C6SXP4 – Ubiquitin-fold modifier 1, Glycine max

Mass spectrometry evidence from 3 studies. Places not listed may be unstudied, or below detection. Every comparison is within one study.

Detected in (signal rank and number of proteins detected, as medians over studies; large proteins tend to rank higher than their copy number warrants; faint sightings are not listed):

seed  no. 570 of 3500 (1 study)
alternative protein food  no. 970 of 4300 (1 study)
leaf  no. 1400 of 7200 (1 study)